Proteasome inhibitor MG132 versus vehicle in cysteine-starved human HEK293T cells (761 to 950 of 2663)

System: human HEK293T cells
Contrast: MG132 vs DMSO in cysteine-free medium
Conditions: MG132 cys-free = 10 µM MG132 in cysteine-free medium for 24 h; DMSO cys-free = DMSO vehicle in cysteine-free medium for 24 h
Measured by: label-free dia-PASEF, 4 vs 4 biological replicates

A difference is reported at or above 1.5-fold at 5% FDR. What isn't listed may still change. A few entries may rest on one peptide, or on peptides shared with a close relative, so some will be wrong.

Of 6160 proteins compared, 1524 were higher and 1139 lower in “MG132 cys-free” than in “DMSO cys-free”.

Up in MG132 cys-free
Gene	Protein id	Name	Fold change	Consistent replicates
IMP3	Q9NV31	U3 small nucleolar ribonucleoprotein protein IMP3	2.6-fold	4/4
TNIP2	Q8NFZ5	TNFAIP3-interacting protein 2	2.6-fold	4/4
EFTUD2	Q15029	116 kDa U5 small nuclear ribonucleoprotein component	2.6-fold	4/4
GLA	P06280	Alpha-galactosidase A	2.6-fold	4/4
NDUFA4	O00483	Cytochrome c oxidase subunit NDUFA4	2.6-fold	4/4
COX6C	P09669	Cytochrome c oxidase subunit 6C	2.6-fold	4/4
SAR1A	Q9NR31	Small COPII coat GTPase SAR1A	2.6-fold	4/4
EXOSC5	Q9NQT4	Exosome complex component RRP46	2.6-fold	4/4
CPSF1	Q10570	Cleavage and polyadenylation specificity factor subunit 1	2.6-fold	4/4
ATL2	Q8NHH9	Atlastin-2	2.6-fold	4/4
ZNF398	Q8TD17	Zinc finger protein 398	2.6-fold	4/4
NUP160	Q12769	Nuclear pore complex protein Nup160	2.6-fold	4/4
SLC25A6	P12236	ADP/ATP translocase 3	2.6-fold	4/4
ATG12	O94817	Ubiquitin-like protein ATG12	2.6-fold	4/4
USP9X	Q93008	Ubiquitin carboxyl-terminal hydrolase 9X	2.6-fold	4/4
COMMD4	Q9H0A8	COMM domain-containing protein 4	2.6-fold	4/4
GPX4	P36969	Phospholipid hydroperoxide glutathione peroxidase GPX4	2.6-fold	4/4
UBE2D3/UBE2D2	P61077	Ubiquitin-conjugating enzyme E2 D3	2.5-fold	4/4
DTL	Q9NZJ0	Denticleless protein homolog	2.5-fold	4/4
TM9SF4	Q92544	Transmembrane 9 superfamily member 4	2.5-fold	4/4
COMMD2	Q86X83	COMM domain-containing protein 2	2.5-fold	4/4
MCM5	P33992	DNA replication licensing factor MCM5	2.5-fold	4/4
THAP3	Q8WTV1	THAP domain-containing protein 3	2.5-fold	4/4
XPO1	O14980	Exportin-1	2.5-fold	4/4
CFAP298	P57076	Cilia- and flagella-associated protein 298	2.5-fold	4/4
RPL35A	P18077	Large ribosomal subunit protein eL33	2.5-fold	4/4
PRPS1	P60891	Ribose-phosphate pyrophosphokinase 1	2.5-fold	4/4
EXOSC2	Q13868	Exosome complex component RRP4	2.5-fold	4/4
POFUT1	Q9H488	GDP-fucose protein O-fucosyltransferase 1	2.5-fold	4/4
PSMG1	O95456	Proteasome assembly chaperone 1	2.5-fold	4/4
NAA50	Q9GZZ1	N-alpha-acetyltransferase 50	2.5-fold	4/4
RHOG	P84095	Rho-related GTP-binding protein RhoG	2.5-fold	4/4
EIF4A1	P60842	Eukaryotic initiation factor 4A-I	2.5-fold	4/4
ILF2	Q12905	Interleukin enhancer-binding factor 2	2.5-fold	4/4
TSN	Q15631	Translin	2.5-fold	4/4
SF3B3	Q15393	Splicing factor 3B subunit 3	2.5-fold	4/4
MCM6	Q14566	DNA replication licensing factor MCM6	2.5-fold	4/4
OGFOD1	Q8N543	Prolyl 3-hydroxylase OGFOD1	2.5-fold	4/4
RAB1B	Q9H0U4	Ras-related protein Rab-1B	2.5-fold	4/4
HAT1	O14929	Histone acetyltransferase type B catalytic subunit	2.5-fold	4/4
RAP2C	Q9Y3L5	Ras-related protein Rap-2c	2.5-fold	4/4
CS	O75390	Citrate synthase, mitochondrial	2.5-fold	4/4
COPB1	P53618	Coatomer subunit beta	2.5-fold	4/4
MBIP	Q9NS73	MAP3K12-binding inhibitory protein 1	2.5-fold	4/4
PRKAG1	P54619	5'-AMP-activated protein kinase subunit gamma-1	2.5-fold	4/4
COPG1	Q9Y678	Coatomer subunit gamma-1	2.5-fold	4/4
ALDH1B1	P30837	Aldehyde dehydrogenase X, mitochondrial	2.5-fold	4/4
DNAJA1	P31689	DnaJ homolog subfamily A member 1	2.5-fold	4/4
UBE2R2	Q712K3	Ubiquitin-conjugating enzyme E2 R2	2.5-fold	4/4
COASY	Q13057	Bifunctional coenzyme A synthase	2.5-fold	4/4
GOLPH3L	Q9H4A5	Golgi phosphoprotein 3-like	2.5-fold	4/4
FAH	P16930	Fumarylacetoacetase	2.5-fold	4/4
SCD	O00767	Stearoyl-CoA desaturase	2.5-fold	4/4
SMYD5	Q6GMV2	Protein-lysine N-trimethyltransferase SMYD5	2.5-fold	4/4
CAB39	Q9Y376	Calcium-binding protein 39	2.5-fold	4/4
QTRT2	Q9H974	Queuine tRNA-ribosyltransferase accessory subunit 2	2.5-fold	4/4
NAE1	Q13564	NEDD8-activating enzyme E1 regulatory subunit	2.5-fold	4/4
LACTB2	Q53H82	Endoribonuclease LACTB2	2.5-fold	4/4
SLC25A5	P05141	ADP/ATP translocase 2	2.5-fold	4/4
TGIF2	Q9GZN2	Homeobox protein TGIF2	2.5-fold	4/4
SPCS2	Q15005	Signal peptidase complex subunit 2	2.5-fold	4/4
HAX1	O00165	HCLS1-associated protein X-1	2.5-fold	4/4
AURKB	Q96GD4	Aurora kinase B	2.5-fold	4/4
ATP6AP1	Q15904	V-type proton ATPase subunit S1	2.5-fold	4/4
MAFB	Q9Y5Q3	Transcription factor MafB	2.5-fold	4/4
ACTMAP	Q5BKX5	Actin maturation protease	2.5-fold	4/4
ECT2	Q9H8V3	Protein ECT2	2.5-fold	4/4
PMPCA	Q10713	Mitochondrial-processing peptidase subunit alpha	2.5-fold	4/4
PNP	P00491	Purine nucleoside phosphorylase	2.5-fold	4/4
AHCY	P23526	Adenosylhomocysteinase	2.5-fold	4/4
PPP6C	O00743	Serine/threonine-protein phosphatase 6 catalytic subunit	2.4-fold	4/4
BCL2L12	Q9HB09	Bcl-2-like protein 12	2.4-fold	4/4
RPL7L1	Q6DKI1	Ribosomal protein uL30-like	2.4-fold	4/4
ACACA	Q13085	Acetyl-CoA carboxylase 1	2.4-fold	4/4
HMG20B	Q9P0W2	SWI/SNF-related matrix-associated actin-dependent regulator of chromatin subfamily E member 1-related	2.4-fold	4/4
PSMC5	P62195	26S proteasome regulatory subunit 8	2.4-fold	4/4
VPS29	Q9UBQ0	Vacuolar protein sorting-associated protein 29	2.4-fold	4/4
HIKESHI	Q53FT3	Protein Hikeshi	2.4-fold	4/4
CCT3	P49368	T-complex protein 1 subunit gamma	2.4-fold	4/4
TRAPPC3	O43617	Trafficking protein particle complex subunit 3	2.4-fold	4/4
NID1	P14543	Nidogen-1	2.4-fold	4/4
NSA2	O95478	Ribosome biogenesis protein NSA2 homolog	2.4-fold	4/4
PSMB2	P49721	Proteasome subunit beta type-2	2.4-fold	4/4
BRME1	Q0VDD7	Break repair meiotic recombinase recruitment factor 1	2.4-fold	4/4
VPS25	Q9BRG1	Vacuolar protein-sorting-associated protein 25	2.4-fold	4/4
CDK2	P24941	Cyclin-dependent kinase 2	2.4-fold	4/4
DARS1	P14868	Aspartate--tRNA ligase, cytoplasmic	2.4-fold	4/4
NABP2	Q9BQ15	SOSS complex subunit B1	2.4-fold	4/4
ELP3	Q9H9T3	Elongator complex protein 3	2.4-fold	4/4
KDM1A	O60341	Lysine-specific histone demethylase 1A	2.4-fold	4/4
RPL35	P42766	Large ribosomal subunit protein uL29	2.4-fold	4/4
PHKG2	P15735	Phosphorylase b kinase gamma catalytic chain, liver/testis isoform	2.4-fold	4/4
ARMT1	Q9H993	Damage-control phosphatase ARMT1	2.4-fold	4/4
GANAB	Q14697	Neutral alpha-glucosidase AB	2.4-fold	4/4
UTP4	Q969X6	U3 small nucleolar RNA-associated protein 4 homolog	2.4-fold	4/4

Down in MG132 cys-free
Gene	Accession	Description	Fold change	Consistent replicates
AKT1S1	Q96B36	Proline-rich AKT1 substrate 1	1.9-fold	4/4
THTPA	Q9BU02	Thiamine-triphosphatase	1.9-fold	4/4
CALD1	Q05682	Caldesmon	1.9-fold	4/4
TRIM9	Q9C026	E3 ubiquitin-protein ligase TRIM9	1.9-fold	4/4
URI1	O94763	Unconventional prefoldin RPB5 interactor 1	1.9-fold	4/4
ITGA1	P56199	Integrin alpha-1	1.9-fold	4/4
ARGLU1	Q9NWB6	Arginine and glutamate-rich protein 1	1.9-fold	4/4
RPLP1	P05386	Large ribosomal subunit protein P1	1.9-fold	4/4
HOMEZ	Q8IX15	Homeobox and leucine zipper protein Homez	1.9-fold	4/4
MAST2	Q6P0Q8	Microtubule-associated serine/threonine-protein kinase 2	1.9-fold	4/4
PARK7	Q99497	Parkinson disease protein 7	1.9-fold	4/4
AKAP5	P24588	A-kinase anchor protein 5	1.9-fold	4/4
GALNS	P34059	N-acetylgalactosamine-6-sulfatase	1.9-fold	4/4
DAXX	Q9UER7	Death domain-associated protein 6	1.9-fold	4/4
HIRIP3	Q9BW71	HIRA-interacting protein 3	1.9-fold	4/4
IRS2	Q9Y4H2	Insulin receptor substrate 2	1.9-fold	4/4
NHSL1	Q5SYE7	NHS-like protein 1	1.9-fold	4/4
UBQLN4	Q9NRR5	Ubiquilin-4	1.9-fold	4/4
ITPRID2	P28290	Protein ITPRID2	1.9-fold	4/4
STK10	O94804	Serine/threonine-protein kinase 10	1.9-fold	4/4
ATP5F1D	P30049	ATP synthase F(1) complex subunit delta, mitochondrial	1.9-fold	4/4
RFX1	P22670	MHC class II regulatory factor RFX1	1.9-fold	4/4
PFDN4	Q9NQP4	Prefoldin subunit 4	1.9-fold	4/4
EIF4EBP2	Q13542	Eukaryotic translation initiation factor 4E-binding protein 2	1.9-fold	4/4
PKP4	Q99569	Plakophilin-4	1.9-fold	4/4
ATXN7L3B	Q96GX2	Ataxin-7-like protein 3B	1.9-fold	4/4
DAP	P51397	Death-associated protein 1	1.9-fold	4/4
KHSRP	Q92945	Far upstream element-binding protein 2	1.9-fold	4/4
JCAD	Q9P266	Junctional cadherin 5-associated protein	1.9-fold	4/4
DBNL	Q9UJU6	Drebrin-like protein	1.9-fold	4/4
CIRBP	Q14011	Cold-inducible RNA-binding protein	1.9-fold	4/4
BID	P55957	BH3-interacting domain death agonist	1.9-fold	4/4
MRGBP	Q9NV56	MRG/MORF4L-binding protein	1.9-fold	4/4
CNTROB	Q8N137	Centrobin	1.9-fold	4/4
CDC42EP1	Q00587	Cdc42 effector protein 1	1.9-fold	4/4
UQCRFS1	P47985	Cytochrome b-c1 complex subunit Rieske, mitochondrial	1.9-fold	4/4
THOC1	Q96FV9	THO complex subunit 1	1.9-fold	4/4
NCAM1	P13591	Neural cell adhesion molecule 1	1.9-fold	4/4
MLLT10	P55197	Protein AF-10	1.9-fold	4/4
USP6NL	Q92738	USP6 N-terminal-like protein	1.9-fold	4/4
DDAH1	O94760	N(G),N(G)-dimethylarginine dimethylaminohydrolase 1	1.9-fold	4/4
N4BP1	O75113	NEDD4-binding protein 1	1.9-fold	4/4
KLF12	Q9Y4X4	Krueppel-like factor 12	1.9-fold	4/4
EPB41L5	Q9HCM4	Band 4.1-like protein 5	1.9-fold	4/4
RUNX1T1	Q06455	Protein CBFA2T1	1.9-fold	3/3
PTPN18	Q99952	Tyrosine-protein phosphatase non-receptor type 18	1.9-fold	4/4
ANAPC15	P60006	Anaphase-promoting complex subunit 15	1.9-fold	4/4
PASK	Q96RG2	PAS domain-containing serine/threonine-protein kinase	1.9-fold	4/4
CHMP4A	Q9BY43	Charged multivesicular body protein 4a	1.9-fold	4/4
BAHCC1	Q9P281	BAH and coiled-coil domain-containing protein 1	1.9-fold	3/3
CMC1	Q7Z7K0	COX assembly mitochondrial protein homolog	1.9-fold	4/4
LENG8	Q96PV6	Leukocyte receptor cluster member 8	1.9-fold	4/4
HMGB1	P09429	High mobility group protein B1	1.9-fold	4/4
PPP1R13L	Q8WUF5	RelA-associated inhibitor	1.9-fold	4/4
CBX2	Q14781	Chromobox protein homolog 2	1.9-fold	4/4
PPIA	P62937	Peptidyl-prolyl cis-trans isomerase A	1.9-fold	4/4
WASF1	Q92558	Actin-binding protein WASF1	1.9-fold	4/4
CCDC124	Q96CT7	Coiled-coil domain-containing protein 124	1.9-fold	4/4
R3HDM2	Q9Y2K5	R3H domain-containing protein 2	1.9-fold	4/4
RSRC1	Q96IZ7	Serine/Arginine-related protein 53	1.9-fold	4/4
NDUFV2	P19404	NADH dehydrogenase [ubiquinone] flavoprotein 2, mitochondrial	1.9-fold	4/4
CEP192	Q8TEP8	Centrosomal protein of 192 kDa	1.9-fold	4/4
AAMDC	Q9H7C9	Mth938 domain-containing protein	1.9-fold	4/4
EGFR	P00533	Epidermal growth factor receptor	1.9-fold	4/4
MRPL40	Q9NQ50	Large ribosomal subunit protein mL40	1.9-fold	4/4
ANKRD13A	Q8IZ07	Ankyrin repeat domain-containing protein 13A	1.9-fold	4/4
BIN1	O00499	Myc box-dependent-interacting protein 1	1.9-fold	4/4
CLCN3	P51790	H(+)/Cl(-) exchange transporter 3	1.9-fold	3/3
TFAM	Q00059	Transcription factor A, mitochondrial	1.9-fold	4/4
SOX5	P35711	Transcription factor SOX-5	1.9-fold	4/4
ATRIP	Q8WXE1	ATR-interacting protein	1.9-fold	4/4
FLYWCH2	Q96CP2	FLYWCH family member 2	1.9-fold	4/4
PDAP1	Q13442	28 kDa heat- and acid-stable phosphoprotein	1.9-fold	4/4
SCYL1	Q96KG9	N-terminal kinase-like protein	1.9-fold	4/4
MINK1	Q8N4C8	Misshapen-like kinase 1	1.9-fold	4/4
ZNF595	Q8IYB9	Zinc finger protein 595	1.9-fold	4/4
MEPCE	Q7L2J0	7SK snRNA methylphosphate capping enzyme	1.9-fold	4/4
MRPL34	Q9BQ48	Large ribosomal subunit protein bL34m	1.9-fold	4/4
PABIR2	Q7Z309	PABIR family member 2	1.9-fold	4/4
RAD18	Q9NS91	E3 ubiquitin-protein ligase RAD18	1.9-fold	4/4
SOS1	Q07889	Son of sevenless homolog 1	1.9-fold	4/4
FAM169A	Q9Y6X4	Soluble lamin-associated protein of 75 kDa	1.9-fold	4/4
ARID1A	O14497	AT-rich interactive domain-containing protein 1A	1.9-fold	4/4
TBC1D10B	Q4KMP7	TBC1 domain family member 10B	1.9-fold	4/4
PHACTR4	Q8IZ21	Phosphatase and actin regulator 4	1.9-fold	4/4
SFXN1	Q9H9B4	Sideroflexin-1	1.9-fold	4/4
DIDO1	Q9BTC0	Death-inducer obliterator 1	1.9-fold	4/4
NCOA7	Q8NI08	Nuclear receptor coactivator 7	1.9-fold	4/4
PTPN12	Q05209	Tyrosine-protein phosphatase non-receptor type 12	1.9-fold	4/4
TSC22D1	Q15714	TSC22 domain family protein 1	1.9-fold	4/4
FAM135A	Q9P2D6	Protein FAM135A	1.9-fold	2/2
HNRNPDL	O14979	Heterogeneous nuclear ribonucleoprotein D-like	1.9-fold	4/4
HDGFL2	Q7Z4V5	Hepatoma-derived growth factor-related protein 2	1.9-fold	4/4
KDM2B	Q8NHM5	Lysine-specific demethylase 2B	1.9-fold	4/4
WIPF3	A6NGB9	WAS/WASL-interacting protein family member 3	1.9-fold	4/4